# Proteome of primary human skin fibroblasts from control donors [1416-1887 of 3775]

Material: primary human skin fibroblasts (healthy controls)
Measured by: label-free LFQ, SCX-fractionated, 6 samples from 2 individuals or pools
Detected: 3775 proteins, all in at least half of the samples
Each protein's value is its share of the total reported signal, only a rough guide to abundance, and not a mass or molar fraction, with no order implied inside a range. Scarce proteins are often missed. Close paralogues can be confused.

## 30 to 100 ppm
ABRACL (Costars family protein ABRACL); ACO1 (Cytoplasmic aconitate hydratase); ACP1 (Low molecular weight phosphotyrosine protein phosphatase); ACTL6A (Actin-like protein 6A); ACTR10 (Actin-related protein 10); ADAM10 (Disintegrin and metalloproteinase domain-containing protein 10); ADAM9 (Disintegrin and metalloproteinase domain-containing protein 9); ADAMTS1 (A disintegrin and metalloproteinase with thrombospondin motifs 1); ADRM1 (Proteasomal ubiquitin receptor ADRM1).
ADSL (Adenylosuccinate lyase); AHCTF1 (Protein ELYS); AHSA1 (Activator of 90 kDa heat shock protein ATPase homolog 1); AK5 (Adenylate kinase isoenzyme 5); AKAP8 (A-kinase anchor protein 8); AKAP9 (A-kinase anchor protein 9); AKR1B1 (Aldo-keto reductase family 1 member B1); AKR7A2 (Aflatoxin B1 aldehyde reductase member 2); ALDH1L2 (Mitochondrial 10-formyltetrahydrofolate dehydrogenase).
ALDH2 (Aldehyde dehydrogenase, mitochondrial); ALDH4A1 (Delta-1-pyrroline-5-carboxylate dehydrogenase, mitochondrial); AMPD2 (AMP deaminase 2); ANLN (Anillin); AP2A2 (AP-2 complex subunit alpha-2); AP3D1 (AP-3 complex subunit delta-1); APEH (Acylamino-acid-releasing enzyme); ARF1/ARF3 (ADP-ribosylation factor 1); ARFGAP2 (ADP-ribosylation factor GTPase-activating protein 2).
ARHGEF7 (Rho guanine nucleotide exchange factor 7); ARMCX3 (Armadillo repeat-containing X-linked protein 3); ARPC1A (Actin-related protein 2/3 complex subunit 1A); ATG3 (Ubiquitin-like-conjugating enzyme ATG3); ATP5MF (ATP synthase F(0) complex subunit f, mitochondrial); ATP5MG (ATP synthase F(0) complex subunit g, mitochondrial); ATP5PF (ATP synthase peripheral stalk subunit F6, mitochondrial); ATP6V1D (V-type proton ATPase subunit D); ATP6V1G1 (V-type proton ATPase subunit G 1).
ATP6V1H (V-type proton ATPase subunit H); ATXN10 (Ataxin-10); BACC1 (BPTF-associated chromatin complex component 1); BAZ1B (Tyrosine-protein kinase BAZ1B); BCAS2 (Pre-mRNA-splicing factor SPF27); BCCIP (BRCA2 and CDKN1A-interacting protein); BMS1 (Ribosome biogenesis protein BMS1 homolog); C11orf68 (UPF0696 protein C11orf68); CAMK2G (Calcium/calmodulin-dependent protein kinase type II subunit gamma).
CBX1 (Chromobox protein homolog 1); CCAR1 (Cell division cycle and apoptosis regulator protein 1); CCDC50 (Coiled-coil domain-containing protein 50); CCDC88A (Girdin); CCDC93 (Coiled-coil domain-containing protein 93); CD2AP (CD2-associated protein); CD99L2 (CD99 antigen-like protein 2); CDC42EP1 (Cdc42 effector protein 1); CDK5 (Cyclin-dependent kinase 5).
CHCHD2/CHCHD2P9 (Coiled-coil-helix-coiled-coil-helix domain-containing protein 2); CHERP (Calcium homeostasis endoplasmic reticulum protein); CHTOP (Chromatin target of PRMT1 protein); CIAPIN1 (Anamorsin); CISD2 (CDGSH iron-sulfur domain-containing protein 2); CLASP1 (CLIP-associating protein 1); CLIP2 (CAP-Gly domain-containing linker protein 2); CLPX (ATP-dependent clpX-like chaperone, mitochondrial); CNN1 (Calponin-1).
CNOT3 (CCR4-NOT transcription complex subunit 3); COLGALT1 (Procollagen galactosyltransferase 1); COPS6 (COP9 signalosome complex subunit 6); COPS7A (COP9 signalosome complex subunit 7a); COX17 (Cytochrome c oxidase copper chaperone); CPOX (Oxygen-dependent coproporphyrinogen-III oxidase, mitochondrial); CRKL (Crk-like protein); CSPG4 (Chondroitin sulfate proteoglycan 4); CSTF2T (Cleavage stimulation factor subunit 2 tau variant).
CSTF3 (Cleavage stimulation factor subunit 3); CTPS1 (CTP synthase 1); CTTNBP2NL (CTTNBP2 N-terminal-like protein); CYB5A (Cytochrome b5); DAG1 (Dystroglycan 1); DAPK3 (Death-associated protein kinase 3); DCN (Decorin); DCPS (m7GpppX diphosphatase); DCTN3 (Dynactin subunit 3).
DDX18 (ATP-dependent RNA helicase DDX18); DDX24 (ATP-dependent RNA helicase DDX24); DGKA (Diacylglycerol kinase alpha); DIABLO (Diablo IAP-binding mitochondrial protein); DLG1 (Disks large homolog 1); DLGAP4 (Disks large-associated protein 4); DNAJB1 (DnaJ homolog subfamily B member 1); DNAJC3 (DnaJ homolog subfamily C member 3); DNAJC7 (DnaJ homolog subfamily C member 7).
DNM1 (Dynamin-1); DRAP1 (Dr1-associated corepressor); DRG1 (Developmentally-regulated GTP-binding protein 1); ECE1 (Endothelin-converting enzyme 1); ECM1 (Extracellular matrix protein 1); ECPAS (Proteasome adapter and scaffold protein ECM29); EEF1E1 (Eukaryotic translation elongation factor 1 epsilon-1); EIF1AX/EIF1AY (Eukaryotic translation initiation factor 1A, X-chromosomal); EIF2AK2 (Interferon-induced, double-stranded RNA-activated protein kinase).
EIF2B3 (Translation initiation factor eIF2B subunit gamma); EIF3F (Eukaryotic translation initiation factor 3 subunit F); EIF3M (Eukaryotic translation initiation factor 3 subunit M); EIF4A3 (Eukaryotic initiation factor 4A-III); EIF4G3 (Eukaryotic translation initiation factor 4 gamma 3); EMD (Emerin); EML4 (Echinoderm microtubule-associated protein-like 4); ENDOD1 (Endonuclease domain-containing 1 protein); ENG (Endoglin).
ENO2 (Gamma-enolase); ENOPH1 (Enolase-phosphatase E1); ENY2 (Transcription and mRNA export factor ENY2); EPS8L2 (Epidermal growth factor receptor kinase substrate 8-like protein 2); ERBIN (Erbin); ERC1 (ELKS/Rab6-interacting/CAST family member 1); EXOC7 (Exocyst complex component 7); FAM98B (Protein FAM98B); FARP1 (FERM, ARHGEF and pleckstrin domain-containing protein 1).
FAS (Tumor necrosis factor receptor superfamily member 6); FBLN1 (Fibulin-1); FCHO2 (F-BAR domain only protein 2); FDXR (NADPH:adrenodoxin oxidoreductase, mitochondrial); FIP1L1; FIS1 (Mitochondrial fission 1 protein); FKBP8 (Peptidyl-prolyl cis-trans isomerase FKBP8); FMN2 (Formin-2); FNDC3A (Fibronectin type-III domain-containing protein 3A).
FNDC3B (Fibronectin type III domain-containing protein 3B); FTSJ3 (pre-rRNA 2'-O-ribose RNA methyltransferase FTSJ3); FXR2 (RNA-binding protein FXR2); GABARAPL2 (Gamma-aminobutyric acid receptor-associated protein-like 2); GAR1 (H/ACA ribonucleoprotein complex subunit 1); GBF1 (Golgi-specific brefeldin A-resistance guanine nucleotide exchange factor 1); GBP1 (Guanylate-binding protein 1); GCLM (Glutamate--cysteine ligase regulatory subunit); GFUS (GDP-L-fucose synthase).
GIPC1 (PDZ domain-containing protein GIPC1); GLTP (Glycolipid transfer protein); GLUL (Glutamine synthetase); GNAS (Guanine nucleotide-binding protein G(s) subunit alpha isoforms short); GNL3 (Guanine nucleotide-binding protein-like 3); GOLGA5 (Golgin subfamily A member 5); GOLPH3 (Golgi phosphoprotein 3); GPC1 (Glypican-1); GRB2 (Growth factor receptor-bound protein 2).
GREM1 (Gremlin-1); GREM2 (Gremlin-2); GRSF1 (G-rich sequence factor 1); GTF2F1 (General transcription factor IIF subunit 1); GTF2F2 (General transcription factor IIF subunit 2); GTPBP1 (GTP-binding protein 1); GTPBP4 (GTP-binding protein 4); GUK1 (Guanylate kinase); GYG1 (Glycogenin-1).
H1-10 (Histone H1.10); H2AC21 (Histone H2A type 2-B); HECTD1 (E3 ubiquitin-protein ligase HECTD1); HIBCH (3-hydroxyisobutyryl-CoA hydrolase, mitochondrial); HINT2 (Adenosine 5'-monophosphoramidase HINT2); HIP1 (Huntingtin-interacting protein 1); HMGA2 (High mobility group protein HMGI-C); HMGB3 (High mobility group protein B3); HMOX2 (Heme oxygenase 2).
HNRNPH2 (Heterogeneous nuclear ribonucleoprotein H2); HOMER3 (Homer protein homolog 3); HPF1 (Histone PARylation factor 1); HRAS (GTPase HRas); HSD17B12 (Very-long-chain 3-oxoacyl-CoA reductase); HSPA12A (Heat shock 70 kDa protein 12A); HSPA2 (Heat shock-related 70 kDa protein 2); IDH3A (Isocitrate dehydrogenase [NAD] subunit alpha, mitochondrial); IDH3G (Isocitrate dehydrogenase [NAD] subunit gamma, mitochondrial).
IGF2R (Cation-independent mannose-6-phosphate receptor); IK (Protein Red); IKBKG (NF-kappa-B essential modulator); IMPA1 (Inositol monophosphatase 1); INF2 (Inverted formin-2); IPO9 (Importin-9); IQGAP3 (Ras GTPase-activating-like protein IQGAP3); ISLR (Immunoglobulin superfamily containing leucine-rich repeat protein); ITGA5 (Integrin alpha-5).
KANSL3 (KAT8 regulatory NSL complex subunit 3); KLC2 (Kinesin light chain 2); KRT19 (Keratin, type I cytoskeletal 19); KYAT3 (Kynurenine--oxoglutarate transaminase 3); LAMB1 (Laminin subunit beta-1); LAMTOR1 (Ragulator complex protein LAMTOR1); LAMTOR3 (Ragulator complex protein LAMTOR3); LARP7 (La-related protein 7); LETM1 (Mitochondrial proton/calcium exchanger protein).
LIN7C (Protein lin-7 homolog C); LONP1 (Lon protease homolog, mitochondrial); LSM1 (U6 snRNA-associated Sm-like protein LSm1); LSM14B (LSM family member 14B); LSS (Lanosterol synthase); LTBP1 (Latent-transforming growth factor beta-binding protein 1); LYPLA2 (Acyl-protein thioesterase 2); LZTFL1 (Leucine zipper transcription factor-like protein 1); MAGOHB (Protein mago nashi homolog 2).
MAP4K4 (non-specific serine/threonine protein kinase); MAP4K5 (Mitogen-activated protein kinase kinase kinase kinase 5); MAPK3 (Mitogen-activated protein kinase 3); MEAK7 (MTOR-associated protein MEAK7); MFAP1 (Microfibrillar-associated protein 1); MIA3 (Transport and Golgi organization protein 1 homolog); MME (Neprilysin); MOXD1 (DBH-like monooxygenase protein 1); MPZL1 (Myelin protein zero-like protein 1).
MRE11 (Double-strand break repair protein MRE11); MRPL11 (Large ribosomal subunit protein uL11m); MRPL49 (Large ribosomal subunit protein mL49); MRPS31 (Small ribosomal subunit protein mS31); MRTO4 (mRNA turnover protein 4 homolog); MTCH2 (Mitochondrial carrier homolog 2); MYBBP1A (Myb-binding protein 1A); MYCBP (c-Myc-binding protein); MYG1 (MYG1 exonuclease).
MYO5A (Unconventional myosin-Va); NAE1 (NEDD8-activating enzyme E1 regulatory subunit); NAXE (NAD(P)H-hydrate epimerase); NCAPD2 (Condensin complex subunit 1); NCKAP1 (Nck-associated protein 1); NDC80 (Kinetochore protein NDC80 homolog); NDRG3 (Protein NDRG3); NDUFA4 (Cytochrome c oxidase subunit NDUFA4); NDUFA5 (NADH dehydrogenase [ubiquinone] 1 alpha subcomplex subunit 5).
NDUFA7 (NADH dehydrogenase [ubiquinone] 1 alpha subcomplex subunit 7); NDUFA9 (NADH dehydrogenase [ubiquinone] 1 alpha subcomplex subunit 9, mitochondrial); NDUFAF2 (NADH dehydrogenase [ubiquinone] 1 alpha subcomplex assembly factor 2); NDUFS8 (NADH dehydrogenase [ubiquinone] iron-sulfur protein 8, mitochondrial); NECAP2 (Adaptin ear-binding coat-associated protein 2); NEDD8 (Ubiquitin-like protein NEDD8); NENF (Neudesin); NFIC (Nuclear factor 1 C-type); NFIX (Nuclear factor 1 X-type).
NFKB1 (Nuclear factor NF-kappa-B p105 subunit); NIFK (MKI67 FHA domain-interacting nucleolar phosphoprotein); NOP10 (H/ACA ribonucleoprotein complex subunit 3); NOP58 (Nucleolar protein 58); NQO2 (Ribosyldihydronicotinamide dehydrogenase [quinone]); NRDC (Nardilysin); NUDT9 (ADP-ribose pyrophosphatase, mitochondrial); NUMB (Protein numb homolog); NUMBL (Numb-like protein).
NUP153 (Nuclear pore complex protein Nup153); NUP93 (Nuclear pore complex protein Nup93); NUP98 (Nuclear pore complex protein Nup98-Nup96); OCC1 (Overexpressed in colon carcinoma 1 protein); OGT (UDP-N-acetylglucosamine--peptide N-acetylglucosaminyltransferase 110 kDa subunit); OPA1 (Dynamin-like GTPase OPA1, mitochondrial); OSBP (Oxysterol-binding protein 1); OSBPL8 (Oxysterol-binding protein-related protein 8); OTUB1 (Ubiquitin thioesterase OTUB1).
OXCT1 (Succinyl-CoA:3-ketoacid coenzyme A transferase 1, mitochondrial); PABPN1 (Polyadenylate-binding protein 2); PACS1 (Phosphofurin acidic cluster sorting protein 1); PAFAH1B3 (Platelet-activating factor acetylhydrolase IB subunit alpha1); PALM (Paralemmin-1); PAPSS1 (Bifunctional 3'-phosphoadenosine 5'-phosphosulfate synthase 1); PAPSS2 (Bifunctional 3'-phosphoadenosine 5'-phosphosulfate synthase 2); PARP4 (Protein mono-ADP-ribosyltransferase PARP4); PBK (Lymphokine-activated killer T-cell-originated protein kinase).
PCYOX1 (Prenylcysteine oxidase 1); PDCD10 (Programmed cell death protein 10); PDCD11 (Protein RRP5 homolog); PDCD4 (Programmed cell death protein 4); PDCD6 (Programmed cell death protein 6); PDCL3 (Phosducin-like protein 3); PDHA1 (Pyruvate dehydrogenase E1 component subunit alpha, somatic form, mitochondrial); PDS5A (Sister chromatid cohesion protein PDS5 homolog A); PDXK (Pyridoxal kinase).
PEAK1 (Inactive tyrosine-protein kinase PEAK1); PFAS (Phosphoribosylformylglycinamidine synthase); PFDN4 (Prefoldin subunit 4); PGM2 (Phosphopentomutase); PHB2 (Prohibitin-2); PHLDB1 (Pleckstrin homology-like domain family B member 1); PKN2 (Serine/threonine-protein kinase N2); PLCB3 (1-phosphatidylinositol 4,5-bisphosphate phosphodiesterase beta-3); PLIN2 (Perilipin-2).
PLXNB2 (Plexin-B2); PNN (Pinin); PNPO (Pyridoxine-5'-phosphate oxidase); POGLUT3 (Protein O-glucosyltransferase 3); POLE3 (DNA polymerase epsilon subunit 3); PON2 (Serum paraoxonase/arylesterase 2); POP1 (Ribonucleases P/MRP protein subunit POP1); PPIC (Peptidyl-prolyl cis-trans isomerase C); PPME1 (Protein phosphatase methylesterase 1).
PPP1R2/PPP1R2B (Protein phosphatase inhibitor 2); PPP1R9B (Neurabin-2); PPP3CA (Protein phosphatase 3 catalytic subunit alpha); PPP6R1 (Serine/threonine-protein phosphatase 6 regulatory subunit 1); PRKAA1 (5'-AMP-activated protein kinase catalytic subunit alpha-1); PRKAB1 (5'-AMP-activated protein kinase subunit beta-1); PRKRA (Interferon-inducible double-stranded RNA-dependent protein kinase activator A); PRMT1 (Protein arginine N-methyltransferase 1); PRMT5 (Protein arginine N-methyltransferase 5).
PRPF31 (U4/U6 small nuclear ribonucleoprotein Prp31); PRPF4 (U4/U6 small nuclear ribonucleoprotein Prp4); PRPF6 (Pre-mRNA-processing factor 6); PRPSAP1 (Phosphoribosyl pyrophosphate synthase-associated protein 1); PRRC1 (Protein PRRC1); PRRC2A (Protein PRRC2A); PRRX2 (Paired mesoderm homeobox protein 2); PRSS23 (Serine protease 23); PSMD5 (26S proteasome non-ATPase regulatory subunit 5).
PSME3 (Proteasome activator complex subunit 3); PTP4A2/PTP4A1 (Protein tyrosine phosphatase type IVA 2); PTPA (Serine/threonine-protein phosphatase 2A activator); PTPN11 (Tyrosine-protein phosphatase non-receptor type 11); PTPN12 (Tyrosine-protein phosphatase non-receptor type 12); PTPN23 (Tyrosine-protein phosphatase non-receptor type 23); QDPR (Dihydropteridine reductase); RAB10 (Ras-related protein Rab-10); RAB32 (Ras-related protein Rab-32).
RAB3B (Ras-related protein Rab-3B); RAB3GAP2 (Rab3 GTPase-activating protein non-catalytic subunit); RAB8A (Ras-related protein Rab-8A); RACGAP1 (Rac GTPase-activating protein 1); RAD21 (Double-strand-break repair protein rad21 homolog); RALGPS2 (Ras-specific guanine nucleotide-releasing factor RalGPS2); RBM14 (RNA-binding protein 14); RBX1 (E3 ubiquitin-protein ligase RBX1); RFLNB (Refilin-B).
RILPL1 (RILP-like protein 1); RMDN1 (Regulator of microtubule dynamics protein 1); RNF20 (E3 ubiquitin-protein ligase BRE1A); RNMT (mRNA cap guanine-N(7) methyltransferase); RNPS1 (RNA-binding protein with serine-rich domain 1); RO60 (RNA-binding protein RO60); RPA2 (Replication protein A 32 kDa subunit); RPE/RPEL1 (Ribulose-phosphate 3-epimerase); RPL37A (Large ribosomal subunit protein eL43).
RPS29 (Small ribosomal subunit protein uS14); RRAS2 (Ras-related protein R-Ras2); RTCA (RNA 3'-terminal phosphate cyclase); RTF2 (Replication termination factor 2); RTN3 (Reticulon-3); RUFY1 (RUN and FYVE domain-containing protein 1); S100A16 (Protein S100-A16); S100A3 (Protein S100-A3); SAFB2 (Scaffold attachment factor B2).
SAR1A (Small COPII coat GTPase SAR1A); SASH1 (SAM and SH3 domain-containing protein 1); SCAF4 (SR-related and CTD-associated factor 4); SCAMP1 (Secretory carrier-associated membrane protein 1); SDF2L1 (Stromal cell-derived factor 2-like protein 1); SEC16A (Protein transport protein Sec16A); SEC23IP (SEC23-interacting protein); SEC24C (Protein transport protein Sec24C); SELENBP1 (Methanethiol oxidase).
SELENOM (Selenoprotein M); SEMA3C (Semaphorin-3C); SEPTIN10 (Septin-10); SETD7 (Histone-lysine N-methyltransferase SETD7); SF3A2 (Splicing factor 3A subunit 2); SF3B4 (Splicing factor 3B subunit 4); SF3B6 (Splicing factor 3B subunit 6); SFXN1 (Sideroflexin-1); SFXN3 (Sideroflexin-3).
SGCB (Beta-sarcoglycan); SGCD (Delta-sarcoglycan); SH3BGRL (Adapter SH3BGRL); SH3BP4 (SH3 domain-binding protein 4); SH3D19 (SH3 domain-containing protein 19); SH3GLB1 (Endophilin-B1); SH3PXD2B (SH3 and PX domain-containing protein 2B); SKIC8 (Superkiller complex protein 8); SLAIN2 (SLAIN motif-containing protein 2).
SLC3A2 (Amino acid transporter heavy chain SLC3A2); SLFN5 (Schlafen family member 5); SLTM (SAFB-like transcription modulator); SMARCA5 (SWI/SNF-related matrix-associated actin-dependent regulator of chromatin subfamily A member 5); SMARCC2 (SWI/SNF complex subunit SMARCC2); SMARCE1 (SWI/SNF-related matrix-associated actin-dependent regulator of chromatin subfamily E member 1); SMNDC1 (Survival of motor neuron-related-splicing factor 30); SMTN (Smoothelin); SMU1 (WD40 repeat-containing protein SMU1).
SNAP29 (Synaptosomal-associated protein 29); SNRNP200 (U5 small nuclear ribonucleoprotein 200 kDa helicase); SNW1 (SNW domain-containing protein 1); SNX12 (Sorting nexin-12); SOAT1 (Sterol O-acyltransferase 1); SPCS2 (Signal peptidase complex subunit 2); SPECC1L (Cytospin-A); SRI (Sorcin); SRP19 (Signal recognition particle 19 kDa protein).
SRRT (Serrate RNA effector molecule homolog); SRSF10 (Serine/arginine-rich splicing factor 10); SSH3 (Protein phosphatase Slingshot homolog 3); SSR1 (Translocon-associated protein subunit alpha); SSR4 (Translocon-associated protein subunit delta); STAT3 (Signal transducer and activator of transcription 3); STIM1 (Stromal interaction molecule 1); STK10 (Serine/threonine-protein kinase 10); STOM (Stomatin).
STRN (Striatin); STUB1 (E3 ubiquitin-protein ligase CHIP); STX4 (Syntaxin-4); SUCLA2 (Succinate--CoA ligase [ADP-forming] subunit beta, mitochondrial); SUMO1 (Small ubiquitin-related modifier 1); SUPT5H (Transcription elongation factor SPT5); SYNPO2 (Synaptopodin-2); TACO1 (Translational activator of cytochrome c oxidase 1); TAOK1 (Serine/threonine-protein kinase TAO1).
TBCE (Tubulin-specific chaperone E); TBL2 (Transducin beta-like protein 2); TCERG1 (Transcription elongation regulator 1); TCOF1 (Treacle protein); TFAM (Transcription factor A, mitochondrial); THUMPD1 (THUMP domain-containing protein 1); TIAL1 (Nucleolysin TIAR); TIGAR (Fructose-2,6-bisphosphatase TIGAR); TIMM10 (Mitochondrial import inner membrane translocase subunit Tim10).
TIMM44 (Mitochondrial import inner membrane translocase subunit TIM44); TIMP1 (Metalloproteinase inhibitor 1); TIPRL (TIP41-like protein); TMED9 (Transmembrane emp24 domain-containing protein 9); TMEM43 (Transmembrane protein 43); TMF1 (TATA element modulatory factor); TNS3 (Tensin-3); TOM1 (Target of Myb1 membrane trafficking protein); TOM1L2 (TOM1-like protein 2).
TRIO (Triple functional domain protein); TRIP11 (Thyroid receptor-interacting protein 11); TRIP4 (Activating signal cointegrator 1); TRMT112 (Multifunctional methyltransferase subunit TRM112-like protein); TSG101 (Tumor susceptibility gene 101 protein); TSR1 (Pre-rRNA-processing protein TSR1 homolog); TTLL12 (Tubulin--tyrosine ligase-like protein 12); TUBGCP2 (Gamma-tubulin complex component 2); TXNDC9 (Thioredoxin domain-containing protein 9).
U2SURP (U2 snRNP-associated SURP motif-containing protein); UBE2C (Ubiquitin-conjugating enzyme E2 C); UBE2O ((E3-independent) E2 ubiquitin-conjugating enzyme); UBE2V2 (Ubiquitin-conjugating enzyme E2 variant 2); UBL5 (Ubiquitin-like protein 5); UBR4 (E3 ubiquitin-protein ligase UBR4); UBXN6 (UBX domain-containing protein 6); UCHL5 (Ubiquitin carboxyl-terminal hydrolase isozyme L5); UFC1 (Ubiquitin-fold modifier-conjugating enzyme 1).
UHRF1 (E3 ubiquitin-protein ligase UHRF1); UMPS (Uridine 5'-monophosphate synthase); UPF2 (Regulator of nonsense transcripts 2); USP10 (Ubiquitin carboxyl-terminal hydrolase 10); USP15 (Ubiquitin carboxyl-terminal hydrolase 15); USP7 (Ubiquitin carboxyl-terminal hydrolase 7); VPS26A (Vacuolar protein sorting-associated protein 26A); VPS29 (Vacuolar protein sorting-associated protein 29); VPS37A (Vacuolar protein sorting-associated protein 37A).
WASL (Actin nucleation-promoting factor WASL); WDR44 (WD repeat-containing protein 44); WNT5B (Protein Wnt-5b); XPO7 (Exportin-7); XRN2 (5'-3' exoribonuclease 2); YLPM1 (YLP motif-containing protein 1); ZC3H15 (Zinc finger CCCH domain-containing protein 15); ZNF207 (BUB3-interacting and GLEBS motif-containing protein ZNF207); ZNF638 (Zinc finger protein 638).
ZNRD2 (Protein ZNRD2); ZW10 (Centromere/kinetochore protein zw10 homolog).

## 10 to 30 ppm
APOOL (MICOS complex subunit MIC27); BUD31 (Protein BUD31 homolog); CDC42BPB (Serine/threonine-protein kinase MRCK beta); CHMP4A (Charged multivesicular body protein 4a); COMMD3-BMI1 (Polycomb complex protein BMI-1); FAHD1 (Oxaloacetate tautomerase FAHD1, mitochondrial); JAK1 (Tyrosine-protein kinase JAK1); KPNA4 (Importin subunit alpha-3); NDUFS5 (NADH dehydrogenase [ubiquinone] iron-sulfur protein 5); PSD3 (PH and SEC7 domain-containing protein 3); STX7 (Syntaxin-7).